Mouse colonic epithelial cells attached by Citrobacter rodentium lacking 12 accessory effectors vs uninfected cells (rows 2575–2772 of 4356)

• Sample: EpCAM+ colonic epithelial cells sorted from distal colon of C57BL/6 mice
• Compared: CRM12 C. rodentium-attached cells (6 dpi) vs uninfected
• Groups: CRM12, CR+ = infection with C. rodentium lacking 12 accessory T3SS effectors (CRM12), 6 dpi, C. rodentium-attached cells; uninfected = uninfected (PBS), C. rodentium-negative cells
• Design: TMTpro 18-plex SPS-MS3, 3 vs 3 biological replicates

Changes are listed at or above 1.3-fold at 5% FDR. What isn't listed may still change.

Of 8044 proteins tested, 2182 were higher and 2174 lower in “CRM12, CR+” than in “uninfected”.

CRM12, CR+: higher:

| Gene name | Accession | Description | Organism | Fold | Same direction in |
| --- | --- | --- | --- | --- | --- |
| Ddx52 | Q8K301 | Probable ATP-dependent RNA helicase DDX52 | Mus musculus | 1.8x | 3/3 |
| Phldb2 | Q8K1N2 | Pleckstrin homology-like domain family B member 2 | Mus musculus | 1.8x | 3/3 |
| dkgA | D2TQY0 | 2,5-diketo-D-gluconic acid reductase A | Citrobacter rodentium | 1.8x | 3/3 |
| Nifk | Q91VE6 | MKI67 FHA domain-interacting nucleolar phosphoprotein | Mus musculus | 1.8x | 3/3 |
| Clcc1 | Q99LI2 | Chloride channel CLIC-like protein 1 | Mus musculus | 1.8x | 3/3 |
| Smc4 | Q8CG47 | Structural maintenance of chromosomes protein 4 | Mus musculus | 1.8x | 3/3 |
| Top2a | Q01320 | DNA topoisomerase 2-alpha | Mus musculus | 1.8x | 3/3 |
| Pbxip1 | Q3TVI8 | Pre-B-cell leukemia transcription factor-interacting protein 1 | Mus musculus | 1.8x | 3/3 |
| Jarid2 | Q62315 | Protein Jumonji | Mus musculus | 1.8x | 3/3 |
| Wls | Q6DID7 | Protein wntless homolog | Mus musculus | 1.8x | 3/3 |
| Sike1 | Q9CPR7 | Suppressor of IKBKE 1 | Mus musculus | 1.8x | 3/3 |
| Piezo1 | E2JF22 | Piezo-type mechanosensitive ion channel component 1 | Mus musculus | 1.8x | 3/3 |
| Surf6 | P70279 | Surfeit locus protein 6 | Mus musculus | 1.8x | 3/3 |
| Stx5 | Q8K1E0 | Syntaxin-5 | Mus musculus | 1.8x | 3/3 |
| Smyd2 | Q8R5A0 | N-lysine methyltransferase SMYD2 | Mus musculus | 1.8x | 3/3 |
| Sqstm1 | Q64337 | Sequestosome-1 | Mus musculus | 1.8x | 3/3 |
| Marchf6 | Q6ZQ89 | E3 ubiquitin-protein ligase MARCHF6 | Mus musculus | 1.8x | 3/3 |
| Mospd2 | Q9CWP6 | Motile sperm domain-containing protein 2 | Mus musculus | 1.8x | 3/3 |
| Tc2n | Q91XT6 | Tandem C2 domains nuclear protein | Mus musculus | 1.7x | 3/3 |
| Golm1 | Q91XA2 | Golgi membrane protein 1 | Mus musculus | 1.7x | 3/3 |
| Nip7 | Q9CXK8 | 60S ribosome subunit biogenesis protein NIP7 homolog | Mus musculus | 1.7x | 3/3 |
| Mospd3 | Q8BGG6 | Motile sperm domain-containing protein 3 | Mus musculus | 1.7x | 3/3 |
| Nolc1 | E9Q5C9 | Nucleolar and coiled-body phosphoprotein 1 | Mus musculus | 1.7x | 3/3 |
| rhlE | D2TQB4 | ATP-dependent RNA helicase RhlE | Citrobacter rodentium | 1.7x | 3/3 |
| Ncaph | Q8C156 | Condensin complex subunit 2 | Mus musculus | 1.7x | 3/3 |
| Brwd3 | A2AHJ4 | Bromodomain and WD repeat-containing protein 3 | Mus musculus | 1.7x | 3/3 |
| Cyba | Q61462 | Cytochrome b-245 light chain | Mus musculus | 1.7x | 3/3 |
| Imp4 | Q8VHZ7 | U3 small nucleolar ribonucleoprotein protein IMP4 | Mus musculus | 1.7x | 3/3 |
| Sumf2 | Q8BPG6 | Inactive C-alpha-formylglycine-generating enzyme 2 | Mus musculus | 1.7x | 3/3 |
| Slc41a3 | Q921R8 | Solute carrier family 41 member 3 | Mus musculus | 1.7x | 3/3 |
| Lrrc41 | Q8K1C9 | Leucine-rich repeat-containing protein 41 | Mus musculus | 1.7x | 3/3 |
| Lsg1 | Q3UM18 | Large subunit GTPase 1 homolog | Mus musculus | 1.7x | 3/3 |
| Dnajc3 | Q91YW3 | DnaJ homolog subfamily C member 3 | Mus musculus | 1.7x | 3/3 |
| Cdkal1 | Q91WE6 | Threonylcarbamoyladenosine tRNA methylthiotransferase | Mus musculus | 1.7x | 3/3 |
| Tmem165 | P52875 | Putative divalent cation/proton antiporter TMEM165 | Mus musculus | 1.7x | 3/3 |
| Atf7ip | Q7TT18 | Activating transcription factor 7-interacting protein 1 | Mus musculus | 1.7x | 3/3 |
| Pno1 | Q9CPS7 | RNA-binding protein PNO1 | Mus musculus | 1.7x | 3/3 |
| Muc4 | Q8JZM8 | Mucin-4 | Mus musculus | 1.7x | 3/3 |
| Rpl7l1 | Q9D8M4 | Large ribosomal subunit protein uL30-like 1 | Mus musculus | 1.7x | 3/3 |
| Arnt | P53762 | Aryl hydrocarbon receptor nuclear translocator | Mus musculus | 1.7x | 3/3 |
| Cycs | P62897 | Cytochrome c, somatic | Mus musculus | 1.7x | 3/3 |
| Uqcc1 | Q9CWU6 | Ubiquinol-cytochrome c reductase complex assembly factor 1 | Mus musculus | 1.7x | 3/3 |
| Ubxn8 | Q9QZ49 | UBX domain-containing protein 8 | Mus musculus | 1.7x | 3/3 |
| Brix1 | Q9DCA5 | Ribosome biogenesis protein BRX1 homolog | Mus musculus | 1.7x | 3/3 |
| Polr1b | P70700 | DNA-directed RNA polymerase I subunit RPA2 | Mus musculus | 1.7x | 3/3 |
| Hsp90b1 | P08113 | Endoplasmin | Mus musculus | 1.7x | 3/3 |
| Noc4l | Q8BHY2 | Nucleolar complex protein 4 homolog | Mus musculus | 1.7x | 3/3 |
| Lrpap1 | P55302 | Alpha-2-macroglobulin receptor-associated protein | Mus musculus | 1.7x | 3/3 |
| Nox1 | Q8CIZ9 | NADPH oxidase 1 | Mus musculus | 1.7x | 3/3 |
| galF | D2TQJ5 | UTP--glucose-1-phosphate uridylyltransferase | Citrobacter rodentium | 1.7x | 3/3 |
| Hspa13 | Q8BM72 | Heat shock 70 kDa protein 13 | Mus musculus | 1.7x | 3/3 |
| Cyp2d9 | P11714 | Cytochrome P450 2D9 | Mus musculus | 1.7x | 3/3 |
| Areg | P31955 | Amphiregulin | Mus musculus | 1.7x | 3/3 |
| ROD_12691 | D2TUI0 | Putative serine protein kinase | Citrobacter rodentium | 1.7x | 3/3 |
| Sipa1l2 | Q80TE4 | Signal-induced proliferation-associated 1-like protein 2 | Mus musculus | 1.7x | 3/3 |
| Entpd7 | Q3TCT4 | Ectonucleoside triphosphate diphosphohydrolase 7 | Mus musculus | 1.7x | 3/3 |
| Card14 | Q99KF0 | Caspase recruitment domain-containing protein 14 | Mus musculus | 1.7x | 3/3 |
| Edem2 | Q8BJT9 | ER degradation-enhancing alpha-mannosidase-like protein 2 | Mus musculus | 1.7x | 3/3 |
| ssb | D2TRS6 | Single-stranded DNA-binding protein | Citrobacter rodentium | 1.7x | 3/3 |
| Cyp39a1 | Q9JKJ9 | 24-hydroxycholesterol 7-alpha-hydroxylase | Mus musculus | 1.7x | 3/3 |
| Entpd6 | Q3U0P5 | Ectonucleoside triphosphate diphosphohydrolase 6 | Mus musculus | 1.7x | 3/3 |
| Herpud1 | Q9JJK5 | Homocysteine-responsive endoplasmic reticulum-resident ubiquitin-like domain member 1 protein | Mus musculus | 1.7x | 3/3 |
| Epn2 | Q8CHU3 | Epsin-2 | Mus musculus | 1.7x | 3/3 |
| Ripk3 | Q9QZL0 | Receptor-interacting serine/threonine-protein kinase 3 | Mus musculus | 1.7x | 3/3 |
| ROD_45461 | D2TNB2 | Putative ABC transporter, substrate-binding protein | Citrobacter rodentium | 1.7x | 3/3 |
| Lrp10 | Q7TQH7 | Low-density lipoprotein receptor-related protein 10 | Mus musculus | 1.7x | 3/3 |
| Coa8 | Q9CQW7 | Cytochrome c oxidase assembly factor 8 | Mus musculus | 1.7x | 3/3 |
| Arhgef39 | Q66JY6 | Rho guanine nucleotide exchange factor 39 | Mus musculus | 1.7x | 3/3 |
| Wfs1 | P56695 | Wolframin | Mus musculus | 1.7x | 3/3 |
| Isyna1 | Q9JHU9 | Inositol-3-phosphate synthase 1 | Mus musculus | 1.7x | 3/3 |
| Rrbp1 | Q99PL5 | Ribosome-binding protein 1 | Mus musculus | 1.7x | 3/3 |
| Xxylt1 | Q3U4G3 | Xyloside xylosyltransferase 1 | Mus musculus | 1.7x | 3/3 |
| Sel1l | Q9Z2G6 | Protein sel-1 homolog 1 | Mus musculus | 1.7x | 3/3 |
| Nop14 | Q8R3N1 | Nucleolar protein 14 | Mus musculus | 1.7x | 3/3 |
| Utp23 | Q9CX11 | rRNA-processing protein UTP23 homolog | Mus musculus | 1.7x | 3/3 |
| glnG | D2TUX3 | DNA-binding transcriptional regulator NtrC | Citrobacter rodentium | 1.7x | 3/3 |
| Hmgcs1 | Q8JZK9 | Hydroxymethylglutaryl-CoA synthase, cytoplasmic | Mus musculus | 1.7x | 3/3 |
| Urb1 | Q571H0 | Nucleolar pre-ribosomal-associated protein 1 | Mus musculus | 1.7x | 3/3 |
| Ebag9 | Q9D0V7 | Receptor-binding cancer antigen expressed on SiSo cells | Mus musculus | 1.7x | 3/3 |
| Ndfip1 | Q8R0W6 | NEDD4 family-interacting protein 1 | Mus musculus | 1.7x | 3/3 |
| Lrp1 | Q91ZX7 | Prolow-density lipoprotein receptor-related protein 1 | Mus musculus | 1.7x | 3/3 |
| Junb | P09450 | Transcription factor JunB | Mus musculus | 1.7x | 3/3 |
| ROD_17481 | D2TL58 | Putative catalase | Citrobacter rodentium | 1.7x | 3/3 |
| Galnt3 | P70419 | Polypeptide N-acetylgalactosaminyltransferase 3 | Mus musculus | 1.7x | 3/3 |
| Yipf3 | Q3UDR8 | Protein YIPF3 | Mus musculus | 1.7x | 3/3 |
| Diablo | Q9JIQ3 | Diablo IAP-binding mitochondrial protein | Mus musculus | 1.7x | 3/3 |
| Ddx28 | Q9CWT6 | Probable ATP-dependent RNA helicase DDX28 | Mus musculus | 1.7x | 3/3 |
| Alas1 | Q8VC19 | 5-aminolevulinate synthase, non-specific, mitochondrial | Mus musculus | 1.7x | 3/3 |
| Nol8 | Q3UHX0 | Nucleolar protein 8 | Mus musculus | 1.7x | 3/3 |
| Vamp8 | O70404 | Vesicle-associated membrane protein 8 | Mus musculus | 1.7x | 3/3 |
| Epha4 | Q03137 | Ephrin type-A receptor 4 | Mus musculus | 1.7x | 3/3 |
| Zc3h13 | E9Q784 | Zinc finger CCCH domain-containing protein 13 | Mus musculus | 1.7x | 3/3 |
| Utp20 | Q5XG71 | Small subunit processome component 20 homolog | Mus musculus | 1.7x | 3/3 |
| Cers2 | Q924Z4 | Ceramide synthase 2 | Mus musculus | 1.7x | 3/3 |
| Rrp9 | Q91WM3 | U3 small nucleolar RNA-interacting protein 2 | Mus musculus | 1.7x | 3/3 |
| Mst1r | Q62190 | Macrophage-stimulating protein receptor | Mus musculus | 1.7x | 3/3 |
| Hat1 | Q8BY71 | Histone acetyltransferase type B catalytic subunit | Mus musculus | 1.7x | 3/3 |
| Slc37a1 | Q8R070 | Glucose-6-phosphate exchanger SLC37A1 | Mus musculus | 1.7x | 3/3 |
| Txndc11 | Q8K2W3 | Thioredoxin domain-containing protein 11 | Mus musculus | 1.7x | 3/3 |

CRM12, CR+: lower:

| Symbol | Accession | Protein | Fold | Same direction in |
| --- | --- | --- | --- | --- |
| Lrba | Q9ESE1 | Lipopolysaccharide-responsive and beige-like anchor protein | 1.6x | 3/3 |
| Ano1 | Q8BHY3 | Anoctamin-1 | 1.6x | 3/3 |
| Usp47 | Q8BY87 | Ubiquitin carboxyl-terminal hydrolase 47 | 1.6x | 3/3 |
| Eci3 | Q78JN3 | Enoyl-CoA delta isomerase 3, peroxisomal | 1.6x | 3/3 |
| Mtmr12 | Q80TA6 | Myotubularin-related protein 12 | 1.6x | 3/3 |
| Slc25a44 | Q8BGF9 | Solute carrier family 25 member 44 | 1.6x | 3/3 |
| Mccc1 | Q99MR8 | Methylcrotonoyl-CoA carboxylase subunit alpha, mitochondrial | 1.6x | 3/3 |
| Wdr24 | Q8CFJ9 | GATOR2 complex protein WDR24 | 1.6x | 3/3 |
| Tsc2 | Q61037 | Tuberin | 1.6x | 3/3 |
| Ccdc186 | Q8C9S4 | Coiled-coil domain-containing protein 186 | 1.6x | 3/3 |
| Rnf41 | Q8BH75 | E3 ubiquitin-protein ligase NRDP1 | 1.6x | 3/3 |
| Rras2 | P62071 | Ras-related protein R-Ras2 | 1.6x | 3/3 |
| Dok4 | Q99KE3 | Docking protein 4 | 1.6x | 3/3 |
| Anxa7 | Q07076 | Annexin A7 | 1.6x | 3/3 |
| Ciao3 | Q7TMW6 | Cytosolic iron-sulfur assembly component 3 | 1.6x | 3/3 |
| Tle3 | Q08122 | Transducin-like enhancer protein 3 | 1.6x | 3/3 |
| Rchy1 | Q9CR50 | RING finger and CHY zinc finger domain-containing protein 1 | 1.6x | 3/3 |
| Naip2 | Q9QUK4 | Baculoviral IAP repeat-containing protein 1b | 1.6x | 3/3 |
| Ivd | Q9JHI5 | Isovaleryl-CoA dehydrogenase, mitochondrial | 1.6x | 3/3 |
| Malt1 | Q2TBA3 | Mucosa-associated lymphoid tissue lymphoma translocation protein 1 homolog | 1.6x | 3/3 |
| Ddi2 | A2ADY9 | Protein DDI1 homolog 2 | 1.6x | 3/3 |
| Ufc1 | Q9CR09 | Ubiquitin-fold modifier-conjugating enzyme 1 | 1.6x | 3/3 |
| Prkra | Q9WTX2 | Interferon-inducible double-stranded RNA-dependent protein kinase activator A | 1.6x | 3/3 |
| Dbr1 | Q923B1 | Lariat debranching enzyme | 1.6x | 3/3 |
| Pik3r1 | P26450 | Phosphatidylinositol 3-kinase regulatory subunit alpha | 1.6x | 3/3 |
| Sirt5 | Q8K2C6 | NAD-dependent protein deacylase sirtuin-5, mitochondrial | 1.6x | 3/3 |
| Srsf4 | Q8VE97 | Serine/arginine-rich splicing factor 4 | 1.6x | 3/3 |
| Lgalsl | Q8VED9 | Galectin-related protein | 1.6x | 3/3 |
| Hadha | Q8BMS1 | Trifunctional enzyme subunit alpha, mitochondrial | 1.6x | 3/3 |
| Kif3b | Q61771 | Kinesin-like protein KIF3B | 1.6x | 3/3 |
| Arhgef3 | Q91X46 | Rho guanine nucleotide exchange factor 3 | 1.6x | 3/3 |
| Dync1li1 | Q8R1Q8 | Cytoplasmic dynein 1 light intermediate chain 1 | 1.6x | 3/3 |
| Urgcp | Q5NCI0 | Up-regulator of cell proliferation | 1.6x | 3/3 |
| Psme3ip1 | Q91WE2 | PSME3-interacting protein | 1.6x | 3/3 |
| Acadvl | P50544 | Very long-chain specific acyl-CoA dehydrogenase, mitochondrial | 1.6x | 3/3 |
| Ap5b1 | Q3TAP4 | AP-5 complex subunit beta-1 | 1.6x | 3/3 |
| Irag2 | Q60664 | Inositol 1,4,5-triphosphate receptor associated 2 | 1.6x | 3/3 |
| Cpt2 | P52825 | Carnitine O-palmitoyltransferase 2, mitochondrial | 1.6x | 3/3 |
| Nmt1 | O70310 | Glycylpeptide N-tetradecanoyltransferase 1 | 1.6x | 3/3 |
| Sdhc | Q9CZB0 | Succinate dehydrogenase cytochrome b560 subunit, mitochondrial | 1.6x | 3/3 |
| Acbd3 | Q8BMP6 | Golgi resident protein GCP60 | 1.6x | 3/3 |
| Samm50 | Q8BGH2 | Sorting and assembly machinery component 50 homolog | 1.6x | 3/3 |
| Prkaa1 | Q5EG47 | 5'-AMP-activated protein kinase catalytic subunit alpha-1 | 1.6x | 3/3 |
| Eif1ax | Q8BMJ3 | Eukaryotic translation initiation factor 1A, X-chromosomal | 1.6x | 3/3 |
| Gapdh | P16858 | Glyceraldehyde-3-phosphate dehydrogenase | 1.6x | 3/3 |
| Lpcat1 | Q3TFD2 | Lysophosphatidylcholine acyltransferase 1 | 1.6x | 3/3 |
| Strbp | Q91WM1 | Spermatid perinuclear RNA-binding protein | 1.6x | 3/3 |
| Fus | P56959 | RNA-binding protein FUS | 1.6x | 3/3 |
| Necap1 | Q9CR95 | Adaptin ear-binding coat-associated protein 1 | 1.6x | 3/3 |
| Mcee | Q9D1I5 | Methylmalonyl-CoA epimerase, mitochondrial | 1.6x | 3/3 |
| Nlrc4 | Q3UP24 | NLR family CARD domain-containing protein 4 | 1.6x | 3/3 |
| Septin8 | Q8CHH9 | Septin-8 | 1.6x | 3/3 |
| Ehbp1l1 | Q99MS7 | EH domain-binding protein 1-like protein 1 | 1.6x | 3/3 |
| Pcbd2 | Q9CZL5 | Pterin-4-alpha-carbinolamine dehydratase 2 | 1.6x | 3/3 |
| St13 | Q99L47 | Hsc70-interacting protein | 1.6x | 3/3 |
| Zfyve26 | Q5DU37 | Zinc finger FYVE domain-containing protein 26 | 1.6x | 3/3 |
| Dcp1b | Q3U564 | mRNA-decapping enzyme 1B | 1.6x | 3/3 |
| Fam83e | Q80XS7 | Protein FAM83E | 1.6x | 3/3 |
| Mccc2 | Q3ULD5 | Methylcrotonoyl-CoA carboxylase beta chain, mitochondrial | 1.6x | 3/3 |
| Ampd3 | O08739 | AMP deaminase 3 | 1.6x | 3/3 |
| Stk24 | Q99KH8 | Serine/threonine-protein kinase 24 | 1.6x | 3/3 |
| Arap1 | Q4LDD4 | Arf-GAP with Rho-GAP domain, ANK repeat and PH domain-containing protein 1 | 1.6x | 3/3 |
| Ola1 | Q9CZ30 | Obg-like ATPase 1 | 1.6x | 3/3 |
| Ilk | O55222 | Scaffold protein ILK | 1.6x | 3/3 |
| Arhgef5 | E9Q7D5 | Rho guanine nucleotide exchange factor 5 | 1.6x | 3/3 |
| Lypla1 | P97823 | Acyl-protein thioesterase 1 | 1.6x | 3/3 |
| Lactb | Q9EP89 | Serine beta-lactamase-like protein LACTB, mitochondrial | 1.6x | 3/3 |
| Sh3glb1 | Q9JK48 | Endophilin-B1 | 1.6x | 3/3 |
| Dennd2b | Q924W7 | DENN domain-containing protein 2B | 1.6x | 3/3 |
| Mpc1 | P63030 | Mitochondrial pyruvate carrier 1 | 1.6x | 3/3 |
| Dguok | Q9QX60 | Deoxyguanosine kinase, mitochondrial | 1.5x | 3/3 |
| Osbpl3 | Q9DBS9 | Oxysterol-binding protein-related protein 3 | 1.5x | 3/3 |
| Gas2l1 | Q8JZP9 | GAS2-like protein 1 | 1.5x | 3/3 |
| Golga3 | P55937 | Golgin subfamily A member 3 | 1.5x | 3/3 |
| Naxe | Q8K4Z3 | NAD(P)H-hydrate epimerase | 1.5x | 3/3 |
| Ube2n | P61089 | Ubiquitin-conjugating enzyme E2 N | 1.5x | 3/3 |
| Rps28 | P62858 | Small ribosomal subunit protein eS28 | 1.5x | 3/3 |
| Lsm6 | P62313 | U6 snRNA-associated Sm-like protein LSm6 | 1.5x | 3/3 |
| Sucla2 | Q9Z2I9 | Succinate--CoA ligase [ADP-forming] subunit beta, mitochondrial | 1.5x | 3/3 |
| Pla2g6 | P97819 | 85/88 kDa calcium-independent phospholipase A2 | 1.5x | 3/3 |
| Rnh1 | Q91VI7 | Ribonuclease inhibitor | 1.5x | 3/3 |
| Ptrhd1 | D3Z4S3 | Putative peptidyl-tRNA hydrolase PTRHD1 | 1.5x | 3/3 |
| Gsta1 | P13745 | Glutathione S-transferase A1 | 1.5x | 3/3 |
| Hif1an | Q8BLR9 | Hypoxia-inducible factor 1-alpha inhibitor | 1.5x | 3/3 |
| Usp53 | P15975 | Ubiquitin carboxyl-terminal hydrolase 53 | 1.5x | 3/3 |
| Lims1 | Q99JW4 | LIM and senescent cell antigen-like-containing domain protein 1 | 1.5x | 3/3 |
| Ndel1 | Q9ERR1 | Nuclear distribution protein nudE-like 1 | 1.5x | 3/3 |
| Vps37b | Q8R0J7 | Vacuolar protein sorting-associated protein 37B | 1.5x | 3/3 |
| Prkab1 | Q9R078 | 5'-AMP-activated protein kinase subunit beta-1 | 1.5x | 3/3 |
| Ugt2a3 | Q8BWQ1 | UDP-glucuronosyltransferase 2A3 | 1.5x | 3/3 |
| Hnrnpa1 | P49312 | Heterogeneous nuclear ribonucleoprotein A1 | 1.5x | 3/3 |
| Arih1 | Q9Z1K5 | E3 ubiquitin-protein ligase ARIH1 | 1.5x | 3/3 |
| Mios | Q8VE19 | GATOR2 complex protein MIOS | 1.5x | 3/3 |
| Tab1 | Q8CF89 | TGF-beta-activated kinase 1 and MAP3K7-binding protein 1 | 1.5x | 3/3 |
| Hnrnpl | Q8R081 | Heterogeneous nuclear ribonucleoprotein L | 1.5x | 3/3 |
| Dpp7 | Q9ET22 | Dipeptidyl peptidase 2 | 1.5x | 3/3 |
| Acot13 | Q9CQR4 | Acyl-coenzyme A thioesterase 13 | 1.5x | 3/3 |
| Rhot2 | Q8JZN7 | Mitochondrial Rho GTPase 2 | 1.5x | 3/3 |
| Snx2 | Q9CWK8 | Sorting nexin-2 | 1.5x | 3/3 |